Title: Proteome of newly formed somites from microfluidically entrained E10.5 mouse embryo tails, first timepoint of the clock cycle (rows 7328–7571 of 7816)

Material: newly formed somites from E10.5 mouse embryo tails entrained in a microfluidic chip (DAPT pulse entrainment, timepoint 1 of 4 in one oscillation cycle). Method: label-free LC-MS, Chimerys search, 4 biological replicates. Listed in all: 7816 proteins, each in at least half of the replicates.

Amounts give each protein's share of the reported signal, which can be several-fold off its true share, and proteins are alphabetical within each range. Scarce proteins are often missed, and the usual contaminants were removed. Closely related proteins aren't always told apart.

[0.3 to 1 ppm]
* 1700017B05Rik (Uncharacterized protein) [B9EKK8]
* 2900026A02Rik (RIKEN cDNA 2900026A02 gene) [A0A1B0GR85]
* A1bg (Alpha-1B-glycoprotein) [Q19LI2]
* Abca9 (ATP-binding cassette sub-family A member 9) [Q8K449]
* Abhd5 (1-acylglycerol-3-phosphate O-acyltransferase ABHD5) [Q9DBL9]
* Actg2 (Actg2 protein) [I6L9D2]
* Acvr2a (Activin receptor type-2A) [P27038]
* Adamts12 (A disintegrin and metalloproteinase with thrombospondin motifs 12) [Q811B3]
* Aen (Apoptosis-enhancing nuclease) [Q9CZI9]
* Afap1 (Actin filament-associated protein 1) [Q80YS6]
* Ahi1 (Jouberin) [E9QP54]
* Airim (AFG2-interacting ribosome maturation factor) [Q499E6]
* Aktip (AKT-interacting protein) [Q64362]
* Ap1s3 (AP-1 complex subunit sigma-3) [Q7TN05]
* Ap5m1 (AP-5 complex subunit mu-1) [A0A0R4J0K9]
* Arhgap29 (Rho GTPase-activating protein 29) [Q8CGF1]
* Arhgef10l (Rho guanine nucleotide exchange factor 10-like protein) [A2AWP8]
* Arhgef28 (Rho guanine nucleotide exchange factor 28) [P97433]
* Armc7 (Armadillo repeat-containing protein 7) [Q3UJZ3]
* Arsa (Arylsulfatase A) [P50428]
* Asxl2 (Asxl2 protein) [B2RUG8]
* Atg9a (Autophagy-related protein 9) [A0A087WP33]
* Atp13a3 (Polyamine-transporting ATPase 13A3) [Q5XF89]
* AU041133 (Expressed sequence AU041133) [A0A0J9YVH3]
* Axin1 (Axin-1) [E9QMJ8]
* B4galnt4 (N-acetyl-beta-glucosaminyl-glycoprotein 4-beta-N-acetylgalactosaminyltransferase 1) [Q766D5]
* B4galt4 (Beta-1,4-galactosyltransferase 4) [Q9JJ04]
* B4galt7 (Putative uncharacterized protein) [Q3TAW1]
* B9d1 (B9 domain-containing protein 1) [Q9R1S0]
* Bgn (Biglycan) [P28653]
* Borcs5 (BLOC-1-related complex subunit 5) [E9Q2W8]
* Borcs6 (BLOC-1-related complex subunit 6) [Q9D6W8]
* Cables1 (Putative uncharacterized protein) [Q3TYS6]
* Cadm4 (Cell adhesion molecule 4) [Q8R464]
* Ccn1 (CCN family member 1) [P18406]
* Cda (Cytidine deaminase) [P56389]
* Cdk19 (Cdc2l6 protein) [B7ZMT1]
* Cdr2 (Cerebellar degeneration-related protein 2) [P97817]
* Cdyl2 (Putative uncharacterized protein) [Q3UQV4]
* Cenpm (Centromere protein M) [Q9CQA0]
* Cenpt (Centromere protein T) [Q3TJM4]
* Cep83 (Centrosomal protein of 83 kDa) [Q9D5R3]
* Clcn6 (Chloride channel protein) [A2A7F6]
* Cldn12 (Claudin-12) [Q9ET43]
* Cldnd1 (Claudin domain-containing protein 1) [Q9CQX5]
* Clmp (CXADR-like membrane protein) [Q8R373]
* Cnnm4 (Metal transporter CNNM4) [Q69ZF7]
* Cnst (Consortin) [Q8CBC4]
* Col11a1 (Collagen alpha-1(XI) chain) [Q61245]
* Col1a1 (Collagen alpha-1(I) chain) [P11087]
* Cox7b (Cytochrome c oxidase subunit 7B, mitochondrial) [P56393]
* Cpeb4 (Cytoplasmic polyadenylation element-binding protein 4) [Q7TN98]
* Cspg4 (Chondroitin sulfate proteoglycan 4) [Q8VHY0]
* Dclk2 (Serine/threonine-protein kinase DCLK2) [Q6PGN3]
* Diaph2 (MDia3 isoform) [K4PWM5]
* Dmac2 (Distal membrane-arm assembly complex protein 2) [Q9D7K5]
* Dusp4 (Dual specificity protein phosphatase 4) [Q8BFV3]
* Dusp6 (Dual specificity protein phosphatase) [Q3UG02]
* Dyrk1b (Dual specificity tyrosine-phosphorylation-regulated kinase 1B) [Q9Z188]
* Ecm1 (Extracellular matrix protein 1) [F8WI14]
* Efs (Embryonal Fyn-associated substrate) [Q64355]
* Elk3 (ETS domain-containing protein Elk-3) [P41971]
* Epb41l1 (Band 4.1-like protein 1) [A2AUK5]
* Eps8l2 (Epidermal growth factor receptor kinase substrate 8-like protein 2) [Q99K30]
* Erg (Transcriptional regulator ERG) [P81270]
* Etfrf1 (Electron transfer flavoprotein regulatory factor 1) [Q91V16]
* F2r (Proteinase-activated receptor 1) [P30558]
* Fam110d (Protein FAM110D) [Q80X91]
* Fam120b (Constitutive coactivator of peroxisome proliferator-activated receptor gamma) [Q6RI63]
* Fam171a2 (Protein FAM171A2) [A2A699]
* Fam234a (Protein FAM234A) [Q8C0Z1]
* Fam8a1 (Family with sequence similarity 8, member A1) [Q3URQ4]
* Fastkd1 (FAST kinase domain-containing protein 1, mitochondrial) [Q6DI86]
* Fbxl14 (F-box/LRR-repeat protein 14) [Q8BID8]
* Fbxo6 (F-box only protein 6) [Q9QZN4]
* Ferry3 (FERRY endosomal RAB5 effector complex subunit 3) [Q91YN0]
* Fgf15 (Fibroblast growth factor) [Q790L8]
* Fgfr1op2 (FGFR1 oncogene partner 2 homolog) [Q9CRA9]
* Fkbp7 (Peptidylprolyl isomerase) [Q3UU11]
* Foxd2 (Forkhead box protein D2) [O35392]
* Foxo1 (Forkhead box protein O1) [Q9R1E0]
* Fut10 (GDP-fucose protein O-fucosyltransferase 3) [Q5F2L2]
* Fzd10 (Frizzled-10 like protein) [Q71S95]
* Fzd6 (Frizzled-6) [Q61089]
* G2e3 (G2/M phase-specific E3 ubiquitin-protein ligase) [E9Q7C2]
* Galnt4 (Polypeptide N-acetylgalactosaminyltransferase 4) [O08832]
* Gapd (Glyceraldehyde-3-phosphate-dehydrogenase) [Q6IWE3]
* Gm14401 (Predicted gene 14401) [A2ARV7]
* Gm17655 (Predicted gene, 17655) [A0A1B0GT13]
* Gmfg (Glia maturation factor gamma) [Q9ERL7]
* Gna12 (Guanine nucleotide-binding protein subunit alpha-12) [P27600]
* Gpr180 (Integral membrane protein GPR180) [Q8BPS4]
* Gskip (Putative uncharacterized protein) [Q3TBR1]
* Gstm7 (Gstm7 protein) [Q6PJ91]
* Gstt3 (Glutathione S-transferase theta-3) [Q99L20]
* H2-K1 (H-2 class I histocompatibility antigen, K-B alpha chain) [P01901]
* Haghl (Hydroxyacylglutathione hydrolase-like protein) [Q9DB32]
* Hcfc2 (Host cell factor 2) [Q9D968]
* Helz2 (Helicase with zinc finger domain 2) [A2AS03]
* Hoxd10 (Homeobox protein Hox-D10) [P28359]
* Hps6 (BLOC-2 complex member HPS6) [Q8BLY7]
* Ifitm3 (Interferon-induced transmembrane protein 3) [Q9CQW9]
* Ift52 (Intraflagellar transport protein 52 homolog) [Q62559]
* Inf2 (Inverted formin-2) [Q0GNC1]
* Ino80d (INO80 complex subunit D) [Q66JY2]
* Inpp5a (Inositol polyphosphate-5-phosphatase A) [Q7TNC9]
* Itfg1 (T-cell immunomodulatory protein) [Q99KW9]
* Itgb1bp1 (Integrin beta-1-binding protein 1) [O35671]
* Josd2 (Josephin-2) [Q9CR30]
* Kif26b (Kinesin-like protein KIF26B) [Q7TNC6]
* Klc3 (Kinesin light chain 3) [Q91W40]
* Klhdc10 (Kelch domain-containing protein 10) [Q6PAR0]
* Kmt2c (Histone-lysine N-methyltransferase) [F8WI37]
* Lats2 (Serine/threonine-protein kinase LATS2) [Q7TSJ6]
* Lbh (Protein LBH) [Q9CX60]
* Lca5 (Lebercilin) [G5E886]
* Lyrm7 (LYR motif containing 7) [B9EIE8]
* Lysmd1 (LysM, putative peptidoglycan-binding, domain containing 1) [A6H624]
* Mageh1 (Melanoma-associated antigen H1) [Q9NWG9]
* Mblac2 (Acyl-coenzyme A thioesterase MBLAC2) [Q8BL86]
* Mbnl3 (Muscleblind-like protein 3) [Q8R003]
* Mboat7 (Membrane-bound acylglycerophosphatidylinositol O-acyltransferase MBOAT7) [Q8CHK3]
* Med26 (Mediator of RNA polymerase II transcription subunit 26) [Q7TN02]
* Megf8 (Multiple epidermal growth factor-like domains protein 8) [P60882]
* Meox2 (Homeobox protein MOX-2) [P32443]
* Mettl15 (12S rRNA N(4)-cytidine methyltransferase METTL15) [Q9DCL4]
* Mettl21A (Protein N-lysine methyltransferase METTL21A) [Q9CQL0]
* Mier3 (Mesoderm induction early response protein 3) [Q3UHF3]
* Mif4gd (MIF4G domain-containing protein) [Q3UBZ5]
* Mks1 (FABB proteome-like protein) [Q284W0]
* Mllt6 (Myeloid/lymphoid or mixed-lineage leukemia) [B1AR10]
* Mrm1 (rRNA methyltransferase 1, mitochondrial) [Q99J25]
* Mrnip (MRN complex-interacting protein) [Q9D1F5]
* Mthfsl (5-formyltetrahydrofolate cyclo-ligase) [L7N466]
* Mtmr10 (Myotubularin-related protein 10) [Q7TPM9]
* Mtnap1 (Mitochondrial nucleoid-associated protein 1) [Q6PIX9]
* Mutyh (Putative uncharacterized protein) [Q3U0J6]
* Myo10 (Unconventional myosin-X) [F8VQB6]
* Myo9a (Unconventional myosin-IXa) [D3Z3A8]
* Net1 (Neuroepithelial cell-transforming gene 1 protein) [Q9Z206]
* Nkd1 (Protein naked cuticle homolog 1) [Q99MH6]
* Nopchap1 (NOP protein chaperone 1) [Q9CX66]
* Nova1 (RNA-binding protein Nova-1) [Q9JKN6]
* Nptx2 (Neuronal pentraxin-2) [O70340]
* Nrk (Nik-related protein kinase) [B1B0C9]
* Nt5e (5' nucleotidase, ecto) [Q0VEE0]
* Nudt7 (Peroxisomal coenzyme A diphosphatase NUDT7) [Q99P30]
* Nxt2 (Nxt2 protein) [Q6P250]
* Oscp1 (Organic solute carrier protein 1 isoform) [A0ZV96]
* OTTMUSCASG00059419 (Peroxisome assembly protein 12) [A0A1G5SL39]
* Pacc1 (Putative uncharacterized protein) [Q9CZV9]
* Pam (Peptidyl-glycine alpha-amidating monooxygenase) [P97467]
* Pard6b (Partitioning defective 6 homolog beta) [Q9JK83]
* Pcdh18 (Protocadherin 18) [Q8VHR0]
* Pcgf5 (Polycomb group RING finger protein 5) [Q3UK78]
* Pde9a (High affinity cGMP-specific 3',5'-cyclic phosphodiesterase 9A) [O70628]
* Pdk2 ([Pyruvate dehydrogenase (acetyl-transferring)] kinase isozyme 2, mitochondrial) [Q9JK42]
* Pigg (Phosphatidylinositol glycan anchor biosynthesis, class G) [D3Z3Y1]
* Pik3ap1 (Phosphoinositide 3-kinase adapter protein 1) [Q9EQ32]
* Plp2 (Proteolipid protein 2) [Q0VEW4]
* Plxnd1 (Plexin-D1) [Q3UH93]
* Pof1b (Protein POF1B) [Q8K4L4]
* Pot1 (Protection of telomeres protein 1) [Q91WC1]
* Ppp1r14a (Protein phosphatase 1 regulatory subunit 14A) [A0A140LI58]
* Prune2 (Protein prune homolog 2) [Q52KR3]
* Q8VE95 (UPF0598 protein C8orf82 homolog)
* Q9CWS5 (Globin domain-containing protein)
* Rab43 (RIKEN cDNA 1810048P08, isoform CRA_c) [Q0PD10]
* Rad51c (DNA repair protein RAD51 homolog 3) [Q924H5]
* Rad54l (DNA repair and recombination protein RAD54-like) [P70270]
* Ralgapa2 (Ral GTPase-activating protein subunit alpha-2) [A0A0A0MQD7]
* Raver2 (Ribonucleoprotein PTB-binding 2) [Q7TPD6]
* Rbck1 (RanBP-type and C3HC4-type zinc finger-containing protein 1) [Q9WUB0]
* Retreg2 (Reticulophagy regulator 2) [Q6NS82]
* Rhobtb3 (Rho-related BTB domain-containing protein 3) [Q9CTN4]
* Rnf123 (E3 ubiquitin-protein ligase RNF123) [Q5XPI3]
* Rnf149 (E3 ubiquitin-protein ligase RNF149) [Q3U2C5]
* Rnf166 (MCG14177, isoform CRA_b) [A2RS02]
* Rpgrip1l (Protein fantom) [Q8CG73]
* S100pbp (S100P-binding protein) [Q9D5K4]
* Serf1 (Small EDRK-rich factor 1) [O88892]
* Sfxn5 (Sideroflexin-5) [Q925N0]
* Sh3bp5l (SH3 domain-binding protein 5-like) [Q99LH9]
* Shh (Sonic hedgehog protein) [Q62226]
* Shisa2 (Protein shisa-2 homolog) [Q8QZV2]
* Sidt2 (SID1 transmembrane family member 2) [Q8CIF6]
* Simc1 (SUMO-interacting motif-containing protein 1) [E9Q6E9]
* Skap2 (Src kinase-associated phosphoprotein 2) [Q3UND0]
* Slc27a1 (Long-chain fatty acid transport protein 1) [Q60714]
* Slc30a5 (Proton-coupled zinc antiporter SLC30A5) [Q8R4H9]
* Slc38a7 (Sodium-coupled neutral amino acid transporter 7) [Q8BWH0]
* Slc7a3 (Cationic amino acid transporter 3) [P70423]
* Smyd4 (Protein-lysine N-methyltransferase SMYD4) [Q8BTK5]
* Snca (Alpha-synuclein) [O55042]
* Sppl2b (Signal peptide peptidase-like 2B) [Q3TD49]
* Sppl3 (Signal peptide peptidase 3) [Q5RJH9]
* Srl (Sarcalumenin) [Q7TQ48]
* St3gal6 (Type 2 lactosamine alpha-2,3-sialyltransferase) [Q8VIB3]
* Stard4 (Putative uncharacterized protein) [Q80SX0]
* Stx16 (Syntaxin-16) [Q8BVI5]
* Stx3 (Syntaxin-3) [A0A1B0GRC2]
* Swsap1 (ATPase SWSAP1) [Q8VCI7]
* Tbx3 (T-box transcription factor TBX3) [P70324]
* Tdrkh (Tdrkh protein) [Q6PGG8]
* Tead3 (Tead3 protein) [Q8VCA7]
* Tecpr1 (Tectonin beta-propeller repeat-containing protein 1) [Q80VP0]
* Tet3 (Methylcytosine dioxygenase TET3) [Q8BG87]
* Thap4 (Peroxynitrite isomerase THAP4) [Q6P3Z3]
* Tmem185b (Transmembrane protein 185B) [Q8R3R5]
* Tmem39b (Transmembrane protein 39B) [Q810L4]
* Tmem97 (Sigma intracellular receptor 2) [Q8VD00]
* Tpst1 (Protein-tyrosine sulfotransferase 1, isoform CRA_a) [Q4FK50]
* Trappc14 (Trafficking protein particle complex subunit 14) [Q3UTZ3]
* Trappc9 (Trafficking protein particle complex subunit 9) [Q3U0M1]
* Trim11 (E3 ubiquitin-protein ligase TRIM11) [Q99PQ2]
* Tstd3 (Thiosulfate sulfurtransferase/rhodanese-like domain-containing protein 3) [Q9D0B5]
* Ttc12 (Tetratricopeptide repeat protein 12) [Q8BW49]
* Tube1 (Tubulin epsilon chain) [Q9D6T1]
* Ube2j2 (Ubiquitin-conjugating enzyme E2 J2) [B1ASK8]
* Ubox5 (Putative uncharacterized protein) [Q3TZ72]
* Wrap53 (Telomerase Cajal body protein 1) [Q8VC51]
* Wrap73 (WD repeat-containing protein WRAP73) [Q9JM98]
* Yae1d1 (Essential protein Yae1 N-terminal domain-containing protein) [Q9D053]
* Yipf6 (Protein YIPF6) [Q8BR70]
* Zbtb17 (Zinc finger and BTB domain containing 17) [A6H6B9]
* Zbtb2 (Zinc finger and BTB domain-containing protein 2) [Q3V1Q5]
* Zc3h10 (Zinc finger CCCH domain-containing protein 10) [Q8R205]
* Zdhhc18 (Palmitoyltransferase ZDHHC18) [Q5Y5T2]
* Zfp236 (Zinc finger protein 236) [S4R299]
* Zfp267 (DNA segment, Chr 3, ERATO Doi 254,-expressed) [A0A0G2JEM5]
* Zfp407 (MCG1556, isoform CRA_b) [G3UVV3]
* Zfp445 (Zinc finger protein 445) [Q499F8]
* Zfp462 (Zinc finger protein 462) [B1AWL5]
* Zfp467 (Zinc finger protein 467) [B2RU53]
* Zfp933 (Zinc finger protein 933) [Q6PEE4]
* Zfp947 (Predicted gene, EG210853) [Q0VAV0]
* Zftraf1 (Zinc finger TRAF-type-containing protein 1) [P0DW87]
* Znf12 (Zinc finger protein 12) [Q7TSI0]
* Znf414 (Zinc finger protein 414) [Q9DCK4]
* Znf496 (Zinc finger protein 496) [Q5SXI5]
* Znf507 (Zinc finger protein 507) [Q6ZPY5]
* Znf710 (Zinc finger protein 710) [Q3U288]
* Znfx1 (NFX1-type zinc finger-containing protein 1) [Q8R151]
* Znrf1 (E3 ubiquitin-protein ligase ZNRF1) [Q91V17]